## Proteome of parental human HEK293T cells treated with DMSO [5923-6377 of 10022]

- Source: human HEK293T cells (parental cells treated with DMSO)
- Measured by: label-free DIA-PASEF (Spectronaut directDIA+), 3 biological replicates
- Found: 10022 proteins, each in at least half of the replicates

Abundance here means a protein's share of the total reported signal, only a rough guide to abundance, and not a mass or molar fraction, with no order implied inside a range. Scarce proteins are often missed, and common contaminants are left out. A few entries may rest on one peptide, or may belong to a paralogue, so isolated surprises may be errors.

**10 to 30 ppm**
- AKTIP, AKT-interacting protein
- ALAS1, 5-aminolevulinate synthase, non-specific, mitochondrial
- ANO6, Anoctamin-6
- ARL10, ADP-ribosylation factor-like protein 10
- ARL14EP, ARL14 effector protein
- ARV1, Protein ARV1
- ASTE1, Single-strand DNA endonuclease ASTE1
- ATP9A, Probable phospholipid-transporting ATPase IIA
- BCAP29, B-cell receptor-associated protein 29
- BIRC5, Baculoviral IAP repeat-containing protein 5
- BLOC1S3, Biogenesis of lysosome-related organelles complex 1 subunit 3
- CASP9, Caspase-9
- CCNY, Cyclin-Y
- CCP110, Centriolar coiled-coil protein of 110 kDa
- CDC42EP4, Cdc42 effector protein 4
- CERS5, Ceramide synthase 5
- CIAO2B, Cytosolic iron-sulfur assembly component 2B
- COPRS, Coordinator of PRMT5 and differentiation stimulator
- COQ3, Ubiquinone biosynthesis O-methyltransferase, mitochondrial
- COQ7, NADPH-dependent 3-demethoxyubiquinone 3-hydroxylase, mitochondrial
- D2HGDH, D-2-hydroxyglutarate dehydrogenase, mitochondrial
- DAPK3, Death-associated protein kinase 3
- DENND6A, Protein DENND6A
- DPH3, Diphthamide biosynthesis protein 3
- DPYSL4, Dihydropyrimidinase-related protein 4
- EAF1, ELL-associated factor 1
- EEF2KMT, Protein-lysine N-methyltransferase EEF2KMT
- ERAP1, Endoplasmic reticulum aminopeptidase 1
- ERF, ETS domain-containing transcription factor ERF
- FAM120C, Constitutive coactivator of PPAR-gamma-like protein 2
- FAM177A1, Protein FAM177A1
- FAM76B, Protein FAM76B
- FLCN, Folliculin
- FRMD6, FERM domain-containing protein 6
- GDE1, Glycerophosphodiester phosphodiesterase 1
- GLT8D1, Glycosyltransferase 8 domain-containing protein 1
- GPAM, Glycerol-3-phosphate acyltransferase 1, mitochondrial
- GRN, Progranulin
- HOXA10, Homeobox protein Hox-A10
- IBTK, Inhibitor of Bruton tyrosine kinase
- ICE2, Little elongation complex subunit 2
- IFT52, Intraflagellar transport protein 52 homolog
- ITPR3, Inositol 1,4,5-trisphosphate-gated calcium channel ITPR3
- JADE1, Protein Jade-1
- KLF16, Krueppel-like factor 16
- KLHL42, Kelch-like protein 42
- LPIN2, Phosphatidate phosphatase LPIN2
- MAGEA1, Melanoma-associated antigen 1
- MAPK13, Mitogen-activated protein kinase 13
- MCRS1, Microspherule protein 1
- MCUB, Calcium uniporter regulatory subunit MCUb, mitochondrial
- MIDEAS, Mitotic deacetylase-associated SANT domain protein
- MKNK1, MAP kinase-interacting serine/threonine-protein kinase 1
- MON1B, Vacuolar fusion protein MON1 homolog B
- MOXD1, DBH-like monooxygenase protein 1
- NCOR2, Nuclear receptor corepressor 2
- NUDT8, Mitochondrial coenzyme A diphosphatase NUDT8
- OGFOD3, 2-oxoglutarate and iron-dependent oxygenase domain-containing protein 3
- OXSM, 3-oxoacyl-[acyl-carrier-protein] synthase, mitochondrial
- PCNT, Pericentrin
- PLEKHG3, Pleckstrin homology domain-containing family G member 3
- PMM1, Phosphomannomutase 1
- POM121, Nuclear envelope pore membrane protein POM 121
- POMT1, Protein O-mannosyl-transferase 1
- POT1, Protection of telomeres protein 1
- PPM1E, Protein phosphatase 1E
- PTPRK, Receptor-type tyrosine-protein phosphatase kappa
- RAB39A, Ras-related protein Rab-39A
- RAD54B, DNA repair and recombination protein RAD54B
- RB1CC1, RB1-inducible coiled-coil protein 1
- RNF141, RING finger protein 141
- ROBO1, Roundabout homolog 1
- RPGR, X-linked retinitis pigmentosa GTPase regulator
- SCNM1, Sodium channel modifier 1
- SEC22A, Vesicle-trafficking protein SEC22a
- SGPP1, Sphingosine-1-phosphate phosphatase 1
- SH3GL3, Endophilin-A3
- SHQ1, Protein SHQ1 homolog
- SIMC1, SUMO-interacting motif-containing protein 1
- SIN3B, Paired amphipathic helix protein Sin3b
- SIVA1, Apoptosis regulatory protein Siva
- SLITRK5, SLIT and NTRK-like protein 5
- SMAD3, Mothers against decapentaplegic homolog 3
- SPG7, Mitochondrial inner membrane m-AAA protease component paraplegin
- TAF1C, TATA box-binding protein-associated factor RNA polymerase I subunit C
- TAF3, Transcription initiation factor TFIID subunit 3
- TAPT1, Transmembrane anterior posterior transformation protein 1 homolog
- TMEM242, Transmembrane protein 242
- TMOD1, Tropomodulin-1
- TP53I11, Tumor protein p53-inducible protein 11
- TSC22D1, TSC22 domain family protein 1
- UBE2B, Ubiquitin-conjugating enzyme E2 B
- UBE2W, Ubiquitin-conjugating enzyme E2 W
- UNK, RING finger protein unkempt homolog
- UQCRH, Cytochrome b-c1 complex subunit 6, mitochondrial
- USP38, Ubiquitin carboxyl-terminal hydrolase 38
- VPS8, Vacuolar protein sorting-associated protein 8 homolog
- WDR19, WD repeat-containing protein 19
- WDR47, WD repeat-containing protein 47
- WDR62, WD repeat-containing protein 62
- WDR7, WD repeat-containing protein 7
- ZNF644, Zinc finger protein 644

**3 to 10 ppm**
- AASDH, Beta-alanine-activating enzyme
- ABHD6, Monoacylglycerol lipase ABHD6
- ABRAXAS1, BRCA1-A complex subunit Abraxas 1
- ACSF2, Medium-chain acyl-CoA ligase ACSF2, mitochondrial
- ADH1B, All-trans-retinol dehydrogenase [NAD(+)] ADH1B
- ADIPOR1, Adiponectin receptor protein 1
- AFAP1, Actin filament-associated protein 1
- AFG1L, AFG1-like ATPase
- AGPAT3, 1-acyl-sn-glycerol-3-phosphate acyltransferase gamma
- AKAP11, A-kinase anchor protein 11
- AKT3, RAC-gamma serine/threonine-protein kinase
- ALKBH8, tRNA (carboxymethyluridine(34)-5-O)-methyltransferase ALKBH8
- ALS2, Alsin
- AMER1, APC membrane recruitment protein 1
- ANGEL2, Protein angel homolog 2
- ANKRD49, Ankyrin repeat domain-containing protein 49
- AP3M2, AP-3 complex subunit mu-2
- AP4B1, AP-4 complex subunit beta-1
- AP4S1, AP-4 complex subunit sigma-1
- AP5M1, AP-5 complex subunit mu-1
- APTX, Aprataxin
- ARHGAP11A, Rho GTPase-activating protein 11A
- ARHGAP12, Rho GTPase-activating protein 12
- ARHGAP21, Rho GTPase-activating protein 21
- ARHGEF26, Rho guanine nucleotide exchange factor 26
- ARSB, Arylsulfatase B
- ARSK, Arylsulfatase K
- ASXL2, Putative Polycomb group protein ASXL2
- ATP7A, Copper-transporting ATPase 1
- ATP7B, Copper-transporting ATPase 2
- AXIN1, Axin-1
- B4GALT7, Beta-1,4-galactosyltransferase 7
- B9D1, B9 domain-containing protein 1
- BAG1, BAG family molecular chaperone regulator 1
- BBS7, BBSome complex member BBS7
- BLOC1S5, Biogenesis of lysosome-related organelles complex 1 subunit 5
- BRIP1, Fanconi anemia group J protein
- BRWD1, Bromodomain and WD repeat-containing protein 1
- C18orf21, UPF0711 protein C18orf21
- C1orf174, UPF0688 protein C1orf174
- C7orf25, UPF0415 protein C7orf25
- CACNA2D1, Voltage-dependent calcium channel subunit alpha-2/delta-1
- CANT1, Soluble calcium-activated nucleotidase 1
- CASKIN2, Caskin-2
- CAV1, Caveolin-1
- CBR3, Carbonyl reductase [NADPH] 3
- CCDC127, Coiled-coil domain-containing protein 127
- CCDC88C, Protein Daple
- CD58, Lymphocyte function-associated antigen 3
- CDCA3, Cell division cycle-associated protein 3
- CDK11A, Cyclin-dependent kinase 11A
- CDKN2C, Cyclin-dependent kinase 4 inhibitor C
- CEMIP2, Cell surface hyaluronidase CEMIP2
- CENPT, Centromere protein T
- CEP131, Centrosomal protein of 131 kDa
- CEP152, Centrosomal protein of 152 kDa
- CEP192, Centrosomal protein of 192 kDa
- CEP250, Centrosome-associated protein CEP250
- CEP76, Centrosomal protein of 76 kDa
- CERS1, Ceramide synthase 1
- CHN1, N-chimaerin
- CHPT1, Cholinephosphotransferase 1
- CHSY1, Chondroitin sulfate synthase 1
- CIC, Protein capicua homolog
- CKAP2L, Cytoskeleton-associated protein 2-like
- COX7C, Cytochrome c oxidase subunit 7C, mitochondrial
- CPPED1, Serine/threonine-protein phosphatase CPPED1
- CPS1, Carbamoyl-phosphate synthase [ammonia], mitochondrial
- CRTC3, CREB-regulated transcription coactivator 3
- CRY2, Cryptochrome-2
- CSGALNACT2, Chondroitin sulfate N-acetylgalactosaminyltransferase 2
- DAAM1, Disheveled-associated activator of morphogenesis 1
- DCUN1D4, DCN1-like protein 4
- DIS3L, DIS3-like exonuclease 1
- DLGAP4, Disks large-associated protein 4
- DLX5, Homeobox protein DLX-5
- DMXL2, DmX-like protein 2
- DNAJC14, DnaJ homolog subfamily C member 14
- DNAJC5, DnaJ homolog subfamily C member 5
- DOLPP1, Dolichyldiphosphatase 1
- DTNBP1, Dysbindin
- DYRK1A, Dual specificity tyrosine-phosphorylation-regulated kinase 1A
- EDEM2, ER degradation-enhancing alpha-mannosidase-like protein 2
- EFCAB5, EF-hand calcium-binding domain-containing protein 5
- EGFR, Epidermal growth factor receptor
- EIF1B, Eukaryotic translation initiation factor 1b
- ELF1, ETS-related transcription factor Elf-1
- ELOVL4, Very long chain fatty acid elongase 4
- EML3, Echinoderm microtubule-associated protein-like 3
- EN2, Homeobox protein engrailed-2
- ENGASE, Cytosolic endo-beta-N-acetylglucosaminidase
- ENSEMBL:ENSBTAP00000006074, taurus) 81 kDa protein
- ENSEMBL:ENSBTAP00000013050, taurus) hypothetical protein
- EPHB4, Ephrin type-B receptor 4
- ERCC6, DNA excision repair protein ERCC-6
- F8A1, 40-kDa huntingtin-associated protein
- F9, Coagulation factor IX
- FAM20B, Glycosaminoglycan xylosylkinase
- FAM210A, Protein FAM210A
- FAM234B, Protein FAM234B
- FAM3A, Protein FAM3A
- FASTKD1, FAST kinase domain-containing protein 1, mitochondrial
- FBH1, F-box DNA helicase 1
- FBXL20, F-box/LRR-repeat protein 20
- FBXO5, F-box only protein 5
- FCGRT, IgG receptor FcRn large subunit p51
- FDX2, Ferredoxin-2, mitochondrial
- FGFR1OP2, FGFR1 oncogene partner 2
- FGFR3, Fibroblast growth factor receptor 3
- FIG4, Polyphosphoinositide phosphatase
- FN1, Fibronectin
- FSTL1, Follistatin-related protein 1
- FTL, Ferritin light chain
- GALNS, N-acetylgalactosamine-6-sulfatase
- GALT, Galactose-1-phosphate uridylyltransferase
- GLB1L2, Beta-galactosidase-1-like protein 2
- GMPR, GMP reductase 1
- GOLGA1, Golgin subfamily A member 1
- GPATCH2, G patch domain-containing protein 2
- GRB7, Growth factor receptor-bound protein 7
- GREB1L, GREB1-like protein
- GSTCD, Glutathione S-transferase C-terminal domain-containing protein
- GTF2H3, General transcription factor IIH subunit 3
- H3C1, Histone H3.1
- HAUS7, HAUS augmin-like complex subunit 7
- HEMK2, Methyltransferase HEMK2
- HMGCL, Hydroxymethylglutaryl-CoA lyase, mitochondrial
- HMGCR, 3-hydroxy-3-methylglutaryl-coenzyme A reductase
- HMGXB4, HMG domain-containing protein 4
- HOXB8, Homeobox protein Hox-B8
- HOXC9, Homeobox protein Hox-C9
- HSP90AA4P, Putative heat shock protein HSP 90-alpha A4
- IFRD1, Interferon-related developmental regulator 1
- IFT46, Intraflagellar transport protein 46 homolog
- IGSF3, Immunoglobulin superfamily member 3
- ILRUN, Protein ILRUN
- ING5, Inhibitor of growth protein 5
- INPP5B, Type II inositol 1,4,5-trisphosphate 5-phosphatase
- INTS6L, Integrator complex subunit 6-like
- IP6K2, Inositol hexakisphosphate kinase 2
- IQSEC2, IQ motif and SEC7 domain-containing protein 2
- IRAK4, Interleukin-1 receptor-associated kinase 4
- ITPRID2, Protein ITPRID2
- JCAD, Junctional cadherin 5-associated protein
- KANK1, KN motif and ankyrin repeat domain-containing protein 1
- KAT2B, Histone acetyltransferase KAT2B
- KAT5, Histone acetyltransferase KAT5
- KAT6A, Histone acetyltransferase KAT6A
- KBTBD8, Kelch repeat and BTB domain-containing protein 8
- KCTD9, BTB/POZ domain-containing protein KCTD9
- KDELR2, ER lumen protein-retaining receptor 2
- KDELR3, ER lumen protein-retaining receptor 3
- KIF18A, Kinesin-like protein KIF18A
- KLHL12, Kelch-like protein 12
- KLHL18, Kelch-like protein 18
- KLHL41, Kelch-like protein 41
- KMT2C, Histone-lysine N-methyltransferase 2C
- KPNA5, Importin subunit alpha-6
- KRBA1, Protein KRBA1
- LAYN, Layilin
- LDLRAP1, Low density lipoprotein receptor adapter protein 1
- LIMCH1, LIM and calponin homology domains-containing protein 1
- LIN37, Protein lin-37 homolog
- LMBR1, Limb region 1 protein homolog
- LMO7, LIM domain only protein 7
- LONRF2, LON peptidase N-terminal domain and RING finger protein 2
- LPGAT1, Acyl-CoA:lysophosphatidylglycerol acyltransferase 1
- LRR1, Leucine-rich repeat protein 1
- LRRC1, Leucine-rich repeat-containing protein 1
- LSR, Lipolysis-stimulated lipoprotein receptor
- MAD2L2, Mitotic spindle assembly checkpoint protein MAD2B
- MALSU1, Mitochondrial assembly of ribosomal large subunit protein 1
- MAML1, Mastermind-like protein 1
- MAN2B2, Epididymis-specific alpha-mannosidase
- MAPK7, Mitogen-activated protein kinase 7
- MB21D2, Nucleotidyltransferase MB21D2
- MBD1, Methyl-CpG-binding domain protein 1
- MCM8, DNA helicase MCM8
- MCM9, DNA helicase MCM9
- MCRIP2, MAPK regulated corepressor interacting protein 2
- MEF2A, Myocyte-specific enhancer factor 2A
- METTL8, tRNA N(3)-cytidine methyltransferase METTL8, mitochondrial
- MEX3B, RNA-binding protein MEX3B
- MFGE8, Lactadherin
- MFSD10, Major facilitator superfamily domain-containing protein 10
- Mgu, Uroporphyrinogen-III synthase
- MICAL2, [F-actin]-monooxygenase MICAL2
- MOSPD1, Motile sperm domain-containing protein 1
- MPV17, Mitochondrial inner membrane protein Mpv17
- MRM2, rRNA methyltransferase 2, mitochondrial
- MRPS17, Small ribosomal subunit protein uS17m
- MTCL2, Microtubule cross-linking factor 2
- MTMR12, Myotubularin-related protein 12
- MTMR9, Myotubularin-related protein 9
- MYC, Myc proto-oncogene protein
- MYO9A, Unconventional myosin-IXa
- NCOA3, Nuclear receptor coactivator 3
- NCR3LG1, Natural cytotoxicity triggering receptor 3 ligand 1
- NDUFAB1, Acyl carrier protein, mitochondrial
- NEDD4, E3 ubiquitin-protein ligase NEDD4
- NEK4, Serine/threonine-protein kinase Nek4
- NEURL4, Neuralized-like protein 4
- NFATC1, Nuclear factor of activated T-cells, cytoplasmic 1
- NFIA, Nuclear factor 1 A-type
- NID1, Nidogen-1
- NKX2-5, Homeobox protein Nkx-2.5
- NOCT, Nocturnin
- NPAT, Protein NPAT
- NR2F6, Nuclear receptor subfamily 2 group F member 6
- NRIP1, Nuclear receptor-interacting protein 1
- NUFIP1, FMR1-interacting protein NUFIP1
- NUS1, Dehydrodolichyl diphosphate synthase complex subunit NUS1
- ORC1, Origin recognition complex subunit 1
- OTULINL, Inactive ubiquitin thioesterase OTULINL
- P3H3, Prolyl 3-hydroxylase 3
- PACS1, Phosphofurin acidic cluster sorting protein 1
- PASK, PAS domain-containing serine/threonine-protein kinase
- PBXIP1, Pre-B-cell leukemia transcription factor-interacting protein 1
- PDK2, [Pyruvate dehydrogenase (acetyl-transferring)] kinase isozyme 2, mitochondrial
- PDLIM4, PDZ and LIM domain protein 4
- PGAP4, GPI-N-acetylgalactosamine transferase PGAP4
- PIAS4, E3 SUMO-protein ligase PIAS4
- PIGH, Phosphatidylinositol N-acetylglucosaminyltransferase subunit H
- PIMREG, Protein PIMREG
- PIPSL, Putative PIP5K1A and PSMD4-like protein
- PKNOX1, Homeobox protein PKNOX1
- PLCL2, Inactive phospholipase C-like protein 2
- PLEKHA7, Pleckstrin homology domain-containing family A member 7
- PLEKHF2, Pleckstrin homology domain-containing family F member 2
- PLPP3, Phospholipid phosphatase 3
- PLSCR1, Phospholipid scramblase 1
- PMS1, PMS1 protein homolog 1
- PNMA8A, Paraneoplastic antigen-like protein 8A
- POC1A, POC1 centriolar protein homolog A
- POLK, DNA polymerase kappa
- POLR2J/POLR2J3, DNA-directed RNA polymerase II subunit RPB11-a
- POMGNT2, Protein O-linked-mannose beta-1,4-N-acetylglucosaminyltransferase 2
- PPM1H, Protein phosphatase 1H
- PPP2R3C, Serine/threonine-protein phosphatase 2A regulatory subunit B'' subunit gamma
- PRKACB, cAMP-dependent protein kinase catalytic subunit beta
- PRKAR1B, cAMP-dependent protein kinase type I-beta regulatory subunit
- PRSS12, Neurotrypsin
- PTPRG, Receptor-type tyrosine-protein phosphatase gamma
- Q6ZRM9, Putative uncharacterized protein FLJ46235
- RAB27A, Ras-related protein Rab-27A
- RAB43, Ras-related protein Rab-43
- RBFA, Putative ribosome-binding factor A, mitochondrial
- RBL1, Retinoblastoma-like protein 1
- RBM45, RNA-binding protein 45
- RCE1, CAAX prenyl protease 2
- RCHY1, RING finger and CHY zinc finger domain-containing protein 1
- RETREG2, Reticulophagy regulator 2
- RFX2, DNA-binding protein RFX2
- RFX5, DNA-binding protein RFX5
- RICTOR, Rapamycin-insensitive companion of mTOR
- RNASEH1, Ribonuclease H1
- RNF170, E3 ubiquitin-protein ligase RNF170
- RNF187, E3 ubiquitin-protein ligase RNF187
- RNF34, E3 ubiquitin-protein ligase RNF34
- RPP21, Ribonuclease P protein subunit p21
- RTKN, Rhotekin
- RXRB, Retinoic acid receptor RXR-beta
- SALL1, Sal-like protein 1
- SCYL3, Protein-associating with the carboxyl-terminal domain of ezrin
- SDCCAG8, Serologically defined colon cancer antigen 8
- SDK2, Protein sidekick-2
- SEC14L2, SEC14-like protein 2
- SEC61A2, Protein transport protein Sec61 subunit alpha isoform 2
- SETD4, SET domain-containing protein 4
- SH3PXD2A, SH3 and PX domain-containing protein 2A
- SHKBP1, SH3KBP1-binding protein 1
- SIRT6, NAD-dependent protein deacylase sirtuin-6
- SIX4, Homeobox protein SIX4
- SKA1, SKA complex subunit 1
- SLC11A2, Natural resistance-associated macrophage protein 2
- SLC23A2, Solute carrier family 23 member 2
- SLC25A51, Mitochondrial nicotinamide adenine dinucleotide transporter SLC25A51
- SLC35B4, Nucleotide sugar transporter SLC35B4
- SLC35C1, GDP-fucose transporter 1
- SLC37A3, Sugar phosphate exchanger 3
- SLC39A7, Zinc transporter SLC39A7
- SLC6A8, Sodium- and chloride-dependent creatine transporter 1
- SLC7A6OS, Probable RNA polymerase II nuclear localization protein SLC7A6OS
- SLX4, Structure-specific endonuclease subunit SLX4
- SMAD6, Mothers against decapentaplegic homolog 6
- SMIM20, Small integral membrane protein 20
- SNCB, Beta-synuclein
- SNTA1, Alpha-1-syntrophin
- SNX11, Sorting nexin-11
- SP2, Transcription factor Sp2
- SPIRE1, Protein spire homolog 1
- SPP2, Secreted phosphoprotein 24
- SREBF2, Sterol regulatory element-binding protein 2
- SRF, Serum response factor
- SRGAP3, SLIT-ROBO Rho GTPase-activating protein 3
- SRSF12, Serine/arginine-rich splicing factor 12
- SSBP2, Single-stranded DNA-binding protein 2
- SSX2IP, Afadin- and alpha-actinin-binding protein
- ST3GAL6, Type 2 lactosamine alpha-2,3-sialyltransferase
- SV2A, Synaptic vesicle glycoprotein 2A
- SYP, Synaptophysin
- TADA3, Transcriptional adapter 3
- TAP1, Antigen peptide transporter 1
- TBC1D22B, TBC1 domain family member 22B
- TBC1D5, TBC1 domain family member 5
- TBC1D8B, TBC1 domain family member 8B
- TCEAL1, Transcription elongation factor A protein-like 1
- TCERG1L, Transcription elongation regulator 1-like protein
- TCF3, Transcription factor E2-alpha
- TFPT, TCF3 fusion partner
- TGOLN2, Trans-Golgi network integral membrane protein 2
- THUMPD2, U6 snRNA (guanine-N(2))-methyltransferase THUMPD2
- TLCD3A, TLC domain-containing protein 3A
- TLCD4, TLC domain-containing protein 4
- TM7SF2, Delta(14)-sterol reductase TM7SF2
- TMEM186, Transmembrane protein 186
- TMPPE, Transmembrane protein with metallophosphoesterase domain
- TOMM40L, Mitochondrial import receptor subunit TOM40B
- TRAF3, TNF receptor-associated factor 3
- TRIM2, Tripartite motif-containing protein 2
- TRIT1, tRNA dimethylallyltransferase
- TSPAN18, Tetraspanin-18
- TTC12, Tetratricopeptide repeat protein 12
- TTC21B, Tetratricopeptide repeat protein 21B
- TTYH3, Protein tweety homolog 3
- TUBGCP5, Gamma-tubulin complex component 5
- TUBGCP6, Gamma-tubulin complex component 6
- TULP3, Tubby-related protein 3
- TVP23B, Golgi apparatus membrane protein TVP23 homolog B
- TXNDC16, Thioredoxin domain-containing protein 16
- TYW1, S-adenosyl-L-methionine-dependent tRNA 4-demethylwyosine synthase TYW1
- UBE2J2, Ubiquitin-conjugating enzyme E2 J2
- UPRT, Uracil phosphoribosyltransferase homolog
- USP20, Ubiquitin carboxyl-terminal hydrolase 20
- USP42, Ubiquitin carboxyl-terminal hydrolase 42
- UXS1, UDP-glucuronic acid decarboxylase 1
- VMA22, Vacuolar ATPase assembly protein VMA22
- WASHC2C, WASH complex subunit 2C
- WDR24, GATOR2 complex protein WDR24
- WDR37, WD repeat-containing protein 37
- WWP2, NEDD4-like E3 ubiquitin-protein ligase WWP2
- YY2, Transcription factor YY2
- ZBED1, E3 SUMO-protein ligase ZBED1
- ZBTB11, Zinc finger and BTB domain-containing protein 11
- ZCCHC10, Zinc finger CCHC domain-containing protein 10
- ZFTRAF1, Zinc finger TRAF-type-containing protein 1
- ZFYVE27, Protrudin
- ZNF182, Zinc finger protein 182
- ZNF444, Zinc finger protein 444
- ZNF653, Zinc finger protein 653
- ZNF655, Zinc finger protein 655
- ZNF746, Zinc finger protein 746
- ZUP1, Zinc finger-containing ubiquitin peptidase 1